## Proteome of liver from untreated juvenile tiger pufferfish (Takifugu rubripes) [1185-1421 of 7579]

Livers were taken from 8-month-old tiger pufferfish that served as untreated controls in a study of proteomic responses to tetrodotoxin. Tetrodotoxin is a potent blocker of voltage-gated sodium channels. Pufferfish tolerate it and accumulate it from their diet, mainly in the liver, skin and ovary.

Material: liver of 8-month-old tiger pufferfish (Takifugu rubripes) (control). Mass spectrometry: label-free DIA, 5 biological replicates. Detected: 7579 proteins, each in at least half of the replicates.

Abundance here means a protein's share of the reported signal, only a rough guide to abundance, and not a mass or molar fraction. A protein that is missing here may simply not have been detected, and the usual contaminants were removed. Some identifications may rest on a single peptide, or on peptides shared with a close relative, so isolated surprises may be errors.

| Gene or accession | Protein id | Protein | Abundance (ppm) |
| --- | --- | --- | --- |
| ddx3x | A0A674MFT2 | RNA helicase | 100 |
| A0A674PD96 | A0A674PD96 | Small nuclear ribonucleoprotein G | 100 |
| A0A3B5KIK6 | A0A3B5KIK6 | PWWP domain-containing protein | 100 |
| LOC105418152 | A0A674NNL6 | Sushi domain-containing protein | 100 |
| ndufa9 | A0A674MCM8 | NADH dehydrogenase [ubiquinone] 1 alpha subcomplex subunit 9, mitochondrial | 100 |
| hras | A0A3B5KA14 | HRas proto-oncogene, GTPase | 100 |
| prpf6 | A0A674MBQ2 | Pre-mRNA-processing factor 6 | 100 |
| pabpn1 | H2SUK4 | Poly(A) binding protein nuclear 1 | 100 |
| LOC101063946 | A0A3B5K9K1 | Galectin | 100 |
| rbmx | H2SQH2 | RNA binding motif protein X-linked | 100 |
| amacr | H2UIN6 | Alpha-methylacyl-CoA racemase | 100 |
| prodh2 | A0A674P908 | Proline dehydrogenase | 100 |
| LOC101074914 | A0A674MNK1 | Actin-related protein 3-like | 100 |
| A0A674P9F0 | A0A674P9F0 | Protein SEC13 homolog | 100 |
| LOC101069498 | A0A3B5K7G9 | Zgc:152951 | 100 |
| nop56 | A0A3B5K5B4 | Nucleolar protein 56 | 100 |
| ASAH | Q8JG45 | Acid ceramidase | 100 |
| LOC101065875 | A0A674PLM8 | ADP-ribosylation factor-like protein 8A | 100 |
| LOC101073009 | H2TQ88 | Cytochrome b-c1 complex subunit 7 | 100 |
| psmg2 | H2SS41 | Proteasome assembly chaperone 2 | 100 |
| A0A3B5K3K1 | A0A3B5K3K1 | Ras-related protein Rab-1A | 100 |
| LOC101061713 | A0A3B5K600 | Septin-9-like | 100 |
| KYNU | H2SKW4 | Kynureninase | 100 |
| LOC101068623 | A0A3B5JYZ2 | Si:ch211-175m2.5 | 100 |
| dhx58 | A0A674MF22 | RNA helicase | 100 |
| A0A674PFE2 | A0A674PFE2 | FinTRIM family, member 82 | 100 |
| vdac1 | A0A3B5KQH4 | Non-selective voltage-gated ion channel VDAC1 | 100 |
| sec31a | A0A674MM27 | Protein transport protein Sec31A | 100 |
| LSM3 | A0A674MG16 | U6 snRNA-associated Sm-like protein LSm3 | 100 |
| A0A3B5KG06 | A0A3B5KG06 | Grass carp reovirus (GCRV)-induced gene 2p | 100 |
| arfgap3 | A0A674MTK9 | ADP-ribosylation factor GTPase-activating protein 3 | 100 |
| A0A3B5KLB8 | A0A3B5KLB8 | Eukaryotic translation initiation factor 4C | 100 |
| ndufb7 | H2SEJ9 | NADH dehydrogenase [ubiquinone] 1 beta subcomplex subunit 7 | 100 |
| LOC101071738 | A0A674PR36 | NADH dehydrogenase [ubiquinone] 1 subunit C2 | 100 |
| LOC101079237 | A0A3B5KLW5 | 15-hydroxyprostaglandin dehydrogenase | 100 |
| LOC101073001 | A0A3B5K2J7 | Twinfilin-1 | 99 |
| atox1 | A0A674NUR9 | Copper transport protein ATOX1 | 99 |
| MYH10 | A0A674MPQ1 | Myosin-10 | 99 |
| LOC101076595 | A0A674PQ72 | Calpain-2 catalytic subunit | 99 |
| LOC101079931 | A0A674MJ27 | Junction plakoglobin-like | 99 |
| A0A674MZD0 | A0A674MZD0 | Splicing factor U2AF subunit | 99 |
| LOC101063272 | A0A3B5K542 | creatine kinase | 99 |
| LOC101080072 | H2T7K6 | Glutathione peroxidase | 99 |
| A0A674NKG8 | A0A674NKG8 | UDP-glucuronosyltransferase | 98 |
| bcap29 | H2UXB9 | Endoplasmic reticulum transmembrane protein | 98 |
| AMPD2 | A0A3B5JZA2 | AMP deaminase | 98 |
| psmd7 | A0A3B5KP29 | Proteasome 26S subunit, non-ATPase 7 | 98 |
| ARF1 | A0A3B5KDL4 | ADP-ribosylation factor | 98 |
| prpf8 | H2UUP5 | Pre-mRNA processing factor 8 | 98 |
| LOC101065443 | A0A674PGY8 | Protein S100 | 98 |
| CDH2 | A0A674MCX9 | Cadherin 2 | 98 |
| nup93 | A0A674PP45 | Nuclear pore complex protein Nup93 | 97 |
| LOC101068534 | H2UIK1 | Acyl-coenzyme A thioesterase 13 | 97 |
| uchl1 | H2UQN6 | Ubiquitin carboxyl-terminal hydrolase | 97 |
| IDH3A | A0A674NFH0 | Isocitrate dehydrogenase | 97 |
| eif3j | H2V4Y7 | Eukaryotic translation initiation factor 3 subunit J | 97 |
| ARF5 | A0A674NVH6 | ADP-ribosylation factor | 97 |
| LOC101062935 | A0A3B5K2T3 | cAMP-dependent protein kinase catalytic subunit alpha | 97 |
| A0A674NC73 | A0A674NC73 | Proteasome 26S subunit, non-ATPase 11b | 97 |
| aldh5a1 | A0A3B5K6T5 | Succinate-semialdehyde dehydrogenase | 97 |
| A0A674N5Y4 | A0A674N5Y4 | Myosin-11 | 97 |
| A0A674N3P2 | A0A674N3P2 | TLC domain containing 4b | 97 |
| SRPRA | A0A674MJP9 | SRP receptor subunit alpha | 97 |
| LOC105418151 | A0A674NKC0 | Sushi domain-containing protein | 97 |
| dnajb11 | H2UQH9 | DnaJ homolog subfamily B member 11 | 97 |
| ogfod3 | A0A674NSI4 | 2-oxoglutarate and iron dependent oxygenase domain containing 3 | 97 |
| dlat | H2V386 | Acetyltransferase component of pyruvate dehydrogenase complex | 97 |
| SEC22B | A0A674MCM3 | Vesicle-trafficking protein SEC22b | 97 |
| tm9sf4 | H2S4Z1 | Transmembrane 9 superfamily member | 97 |
| LOC101066176 | A0A674MB44 | Adenosine kinase | 96 |
| endou | H2UDC2 | Uridylate-specific endoribonuclease | 96 |
| nadsyn1 | A0A674MGV0 | Glutamine-dependent NAD(+) synthetase | 96 |
| parp3 | H2S0R8 | Poly [ADP-ribose] polymerase | 96 |
| tbxas1 | A0A674PP56 | Thromboxane A synthase 1 | 96 |
| A0A3B5KGS0 | A0A3B5KGS0 | Polypyrimidine tract binding protein 1a | 96 |
| tpd52l2 | A0A674MYW1 | TPD52 like 2 | 96 |
| bri3bp | A0A674P2T6 | BRI3 binding protein | 96 |
| UBE1-like | H2TGI0 | Ubiquitin activating enzyme | 96 |
| LOC101071407 | A0A674MJM6 | B-cadherin-like | 96 |
| arl6ip5 | H2U2I1 | PRA1 family protein | 96 |
| A0A674MNX7 | A0A674MNX7 | Complement component 7b | 96 |
| cdipt | A0A3B5K501 | CDP-diacylglycerol--inositol 3-phosphatidyltransferase | 96 |
| LOC101074322 | H2RPG5 | Zgc:162297 | 96 |
| LOC101078863 | H2VCU1 | VAMP (vesicle-associated membrane protein)-associated protein B and C | 95 |
| ebp | H2U6T9 | cholestenol Delta-isomerase | 95 |
| kpna3 | A0A674MAS6 | Importin subunit alpha | 95 |
| rpia | H2S9R5 | ribose-5-phosphate isomerase | 95 |
| LOC101061181 | H2TPE7 | Protein LYRIC-like | 95 |
| LOC101073763 | A0A674PE77 | Vesicle-associated membrane protein 3 | 95 |
| A0A674NJP2 | A0A674NJP2 | SEC24 homolog C, COPII coat complex component | 95 |
| A0A674PJT0 | A0A674PJT0 | ATP-binding cassette, sub-family F (GCN20), member 1 | 95 |
| ACSS3 | A0A674MKE4 | Acyl-CoA synthetase short-chain family member 3, mitochondrial | 95 |
| vapa | A0A3B5K8I3 | Vesicle-associated membrane protein-associated protein A | 95 |
| HIVEP3 | H2UFN6 | HIVEP zinc finger 3 | 94 |
| H2SEZ4 | H2SEZ4 | Far upstream element (FUSE) binding protein 1 | 94 |
| A0A3B5JZN2 | A0A3B5JZN2 | Adenylosuccinate lyase | 94 |
| gmppa | A0A674M8Z3 | GDP-mannose pyrophosphorylase A | 94 |
| A0A674MHY3 | A0A674MHY3 | Cell adhesion molecule 1a | 94 |
| FLNC | H2V2L9 | Filamin-C-like | 94 |
| LOC101076752 | A0A3B5KHS1 | Lysosomal alpha-glucosidase-like | 94 |
| decr2 | A0A674PIN4 | Peroxisomal 2,4-dienoyl-CoA reductase [(3E)-enoyl-CoA-producing] | 94 |
| cdv3 | H2STJ3 | CDV3 homolog | 93 |
| A0A3B5K2R6 | A0A3B5K2R6 | Sulfide quinone oxidoreductase | 93 |
| urad | H2SNG7 | 2-oxo-4-hydroxy-4-carboxy-5-ureidoimidazoline decarboxylase | 93 |
| ptges3b | A0A3B5KGE7 | Prostaglandin E synthase 3 | 93 |
| g3bp2 | H2TVV0 | G3BP stress granule assembly factor 2 | 92 |
| LOC101071041 | A0A3B5JY43 | Trypsin-3-like | 92 |
| ubfd1 | H2U640 | Ubiquitin family domain containing 1 | 92 |
| A0A674PIZ8 | A0A674PIZ8 | HESX homeobox 1 | 92 |
| LOC101075257 | A0A674NPN6 | RNA helicase | 92 |
| H2V4M6 | H2V4M6 | Potassium channel tetramerisation domain containing 12.2 | 92 |
| A0A3B5JZX8 | A0A3B5JZX8 | Uncharacterized protein | 92 |
| LOC101064901 | A0A674NCR8 | 6-phosphofructo-2-kinase/fructose-2,6-bisphosphatase-like | 92 |
| LOC101079737 | A0A674MZ18 | Ig-like domain-containing protein | 92 |
| ATP6V1A | H2RQI3 | H(+)-transporting two-sector ATPase | 92 |
| LOC101078032 | A0A674MHD6 | Solute carrier family 23 member 1-like | 92 |
| cmas | A0A3B5KEA9 | N-acylneuraminate cytidylyltransferase | 92 |
| LOC101074534 | H2SGS1 | Cytochrome c oxidase subunit 7A-related protein, mitochondrial | 91 |
| A0A674MHQ8 | A0A674MHQ8 | Diphosphomevalonate decarboxylase | 91 |
| A0A674MPT3 | A0A674MPT3 | Sushi domain-containing protein | 91 |
| LOC101069690 | A0A674NN73 | Chymotrypsin-like elastase family member 3B | 91 |
| itih2 | H2TRH5 | Inter-alpha-trypsin inhibitor heavy chain 2 | 91 |
| ndufb6 | H2S8R1 | NADH dehydrogenase [ubiquinone] 1 beta subcomplex subunit 6 | 91 |
| vps4b | A0A3B5K316 | Vacuolar protein sorting 4 homolog B | 91 |
| A0A674P5Y2 | A0A674P5Y2 | Elastase 3 like | 91 |
| pdap1 | H2SQK0 | PDGFA associated protein 1 | 90 |
| stx4 | H2TV55 | Syntaxin 4 | 90 |
| H2UZ59 | H2UZ59 | Junctional adhesion molecule A | 90 |
| AFMID | A0A3B5K0R8 | Kynurenine formamidase | 90 |
| A0A3B5KGC2 | A0A3B5KGC2 | Ubiquitin-conjugating enzyme E2 variant 2 | 90 |
| A0A674MPJ6 | A0A674MPJ6 | Heterogeneous nuclear ribonucleoprotein K | 90 |
| A0A674NFF8 | A0A674NFF8 | K Homology domain-containing protein | 90 |
| LOC101080081 | A0A3B5KGD3 | Transmembrane emp24 domain-containing protein 7-like | 90 |
| pfdn2 | H2SE99 | Prefoldin subunit 2 | 90 |
| APOOL | H2T0P7 | MICOS complex subunit | 89 |
| LOC101062594 | A0A3B5JUS3 | Alpha-aspartyl dipeptidase-like | 89 |
| ppid | A0A3B5K3A1 | peptidylprolyl isomerase | 89 |
| edf1 | A0A3B5KEY8 | Endothelial differentiation related factor 1 | 89 |
| LOC105416191 | H2T673 | Histone H1-like | 89 |
| SERBP1 | A0A674NJ74 | 3beta-hydroxysteroid 3-dehydrogenase | 89 |
| gsn | A0A674NY76 | Gelsolin | 89 |
| LOC101066755 | H2SQE6 | Caveolae-associated protein 1-like | 89 |
| shbg | H2U4E8 | Sex hormone-binding globulin | 88 |
| A0A674PMD0 | A0A674PMD0 | Serine/threonine-protein phosphatase CPPED1 | 88 |
| rpl22l1 | H2S4R5 | Ribosomal protein L22 like 1 | 88 |
| GPT | A0A674MAU7 | alanine transaminase | 88 |
| A0A3B5KIH4 | A0A3B5KIH4 | SEC14-like lipid binding 7 | 88 |
| psmb7 | A0A674MN06 | Proteasome subunit beta | 88 |
| prmt1 | A0A674MHP9 | type I protein arginine methyltransferase | 88 |
| LOC101067488 | H2RXU0 | Complement C3-like | 88 |
| trappc3 | H2UTE5 | Trafficking protein particle complex subunit | 88 |
| foxred1 | A0A674MNI9 | FAD-dependent oxidoreductase domain-containing protein 1 | 88 |
| psmb3 | A0A3B5KAB3 | Proteasome subunit beta | 87 |
| H2S8G9 | H2S8G9 | G domain-containing protein | 87 |
| A0A674MB60 | A0A674MB60 | Apoptotic chromatin condensation inducer 1b | 87 |
| LOC101064302 | H2U816 | Sacsin-like | 87 |
| ubxn1 | H2UJP7 | UBX domain protein 1 | 87 |
| EML4 | A0A674MBQ0 | EMAP like 4 | 87 |
| LOC101065545 | A0A674MBD0 | Transcription factor BTF3 | 87 |
| MMPF3 | H2SI69 | Peptidase metallopeptidase domain-containing protein | 87 |
| prmt5 | H2RYB1 | Protein arginine N-methyltransferase 5 | 87 |
| H2TGQ9 | H2TGQ9 | Protein AMBP | 87 |
| LOC101075977 | A0A674N8S8 | Cathepsin L | 86 |
| A0A674N8H2 | A0A674N8H2 | Acidic leucine-rich nuclear phosphoprotein 32 family member | 86 |
| mtpn | A0A674N5B9 | Myotrophin | 86 |
| dpt | A0A3B5JW22 | Dermatopontin | 86 |
| LOC101070710 | H2RLZ9 | Chloride intracellular channel protein 5-like | 86 |
| ZC3H7B | H2RYK8 | Zinc finger CCCH domain-containing protein 7B-like | 86 |
| LOC101062942 | A0A674N379 | Vesicle-associated membrane protein-associated protein B | 86 |
| EHD2 | H2TLF0 | EH domain containing 2 | 86 |
| NADH1 | Q8HCW5 | NADH-ubiquinone oxidoreductase chain 1 | 86 |
| DBN1 | A0A674MD94 | Drebrin 1 | 85 |
| uchl3 | H2TQ79 | Ubiquitin carboxyl-terminal hydrolase | 85 |
| A0A674MG72 | A0A674MG72 | ATP-citrate synthase | 85 |
| A0A674MB56 | A0A674MB56 | Cytochrome P450, family 4, subfamily T, polypeptide 8 | 85 |
| impdh2 | A0A3B5KNJ2 | Inosine-5'-monophosphate dehydrogenase | 85 |
| stx7 | H2UBE9 | Syntaxin-7 | 85 |
| krtcap2 | H2T255 | Keratinocyte-associated protein 2 | 85 |
| farsb | H2TGM2 | Elongation factor 1-beta | 85 |
| ciao3 | H2SLW5 | Nuclear prelamin A recognition factor-like protein | 85 |
| EPB41L2 | H2UF34 | Erythrocyte membrane protein band 4.1 like 2 | 85 |
| allc | H2SPJ4 | Allantoate amidinohydrolase | 84 |
| ndufa12 | A0A3B5KAS8 | NADH dehydrogenase [ubiquinone] 1 alpha subcomplex subunit 12 | 84 |
| ap1g1 | H2V7V8 | AP-1 complex subunit gamma | 84 |
| prkaa1 | A0A674M9Y6 | Acetyl-CoA carboxylase kinase | 84 |
| LOC101075346 | A0A3B5KGI6 | Thioredoxin domain-containing protein | 84 |
| trabd | A0A674MKV8 | TraB domain containing | 84 |
| A0A674MGF9 | A0A674MGF9 | phosphopyruvate hydratase | 84 |
| LOC101079977 | H2SMG0 | UDP-glucuronosyltransferase 2A1-like | 84 |
| psmd8 | H2TMF9 | 26S proteasome non-ATPase regulatory subunit 8 | 83 |
| rcn1 | O93434 | Reticulocalbin-1 | 83 |
| LOC101066818 | A0A674MR38 | Apolipoprotein B-100-like | 83 |
| LOC101069147 | A0A674ND84 | Splicing factor 3A subunit 3 | 83 |
| aspdh | H2T6H6 | Aspartate dehydrogenase domain-containing protein | 83 |
| LOC101064280 | A0A674MHF7 | Microtubule-associated protein | 83 |
| pcyt1a | A0A674MBH7 | choline-phosphate cytidylyltransferase | 83 |
| enoph1 | H2VDD3 | Enolase-phosphatase E1 | 83 |
| ERLIN2 | A0A3B5K596 | Erlin-2 | 83 |
| A0A674NBP4 | A0A674NBP4 | Propionate--CoA ligase | 83 |
| dpy19l1 | A0A674N4W0 | Dpy-19 like C-mannosyltransferase 1 | 83 |
| DHX8 | A0A674ME37 | RNA helicase | 83 |
| sec24d | H2T6L2 | SEC24 homolog D, COPII coat complex component | 83 |
| LOC101072548 | A0A674ML76 | Synaptosome associated protein 91b | 83 |
| auh | H2THP1 | AU RNA binding protein/enoyl-CoA hydratase | 83 |
| nmt1a | H2UZJ8 | Glycylpeptide N-tetradecanoyltransferase | 83 |
| LOC101062972 | A0A674N902 | V-type proton ATPase proteolipid subunit | 83 |
| cdk5rap3 | A0A674NMG2 | CDK5 regulatory subunit associated protein 3 | 83 |
| A0A674NBB0 | A0A674NBB0 | RBD domain-containing protein | 82 |
| A0A674MAS1 | A0A674MAS1 | Ezrin | 82 |
| NAAA | H2UJE6 | N-acylethanolamine-hydrolyzing acid amidase | 82 |
| LRP1 | A0A3B5KMF9 | Low-density lipoprotein receptor-related protein 1 | 82 |
| H2V7L4 | H2V7L4 | LRRCT domain-containing protein | 82 |
| LOC101068240 | H2V1W8 | Pseudouridine-metabolizing bifunctional protein C1861.05-like | 82 |
| LOC101064314 | A0A674N5T2 | Caveolae-associated protein 2-like | 82 |
| A0A674MF34 | A0A674MF34 | Lysosomal acid phosphatase | 82 |
| mars1 | A0A674MBE6 | Methionine--tRNA ligase, cytoplasmic | 81 |
| LOC101062662 | A0A674NRR3 | Coiled-coil-helix-coiled-coil-helix domain containing 6b | 81 |
| xrcc5 | A0A674MD48 | X-ray repair cross-complementing protein 5 | 81 |
| A0A674MP45 | A0A674MP45 | Sushi domain-containing protein | 81 |
| A0A674MQ98 | A0A674MQ98 | Protein kinase C and casein kinase substrate in neurons 3 | 81 |
| LOC115250603 | A0A674PAD8 | Ig-like domain-containing protein | 81 |
| LOC101063922 | A0A674MQF9 | Calpain-1 catalytic subunit | 81 |
| A0A674MY16 | A0A674MY16 | Latexin | 81 |
| nifk | H2SJC6 | Nucleolar protein interacting with the FHA domain of MKI67 | 81 |
| ruvbl1 | H2TNQ1 | RuvB-like helicase | 81 |
| ipo7 | A0A3B5K089 | Importin 7 | 81 |
| ndufa8 | A0A674PCQ1 | NADH dehydrogenase [ubiquinone] 1 alpha subcomplex subunit 8 | 81 |
| LOC101070011 | A0A3B5KC04 | Guanine nucleotide-binding protein subunit alpha | 81 |
| A0A674MIZ0 | A0A674MIZ0 | N-ethylmaleimide-sensitive factor attachment protein, alpha b | 81 |
| SERPINA10 | H2SQI5 | Serpin family A member 10 | 81 |
| bag6 | A0A674PHC7 | BCL2-associated athanogene 6 | 81 |
| ipo4 | A0A674NAB2 | Importin 4 | 81 |
| A0A674M9M7 | A0A674M9M7 | Synaptotagmin binding, cytoplasmic RNA interacting protein | 81 |
| GPX6 | A0A3B5K5T4 | glutathione peroxidase | 81 |
| kctd12 | H2TQ21 | Potassium channel tetramerization domain containing 12 | 80 |
| LOC101064670 | A0A3B5JXB8 | F-box only protein 50-like | 80 |
| ndufb3 | A0A3B5KK92 | NADH dehydrogenase [ubiquinone] 1 beta subcomplex subunit 3 | 80 |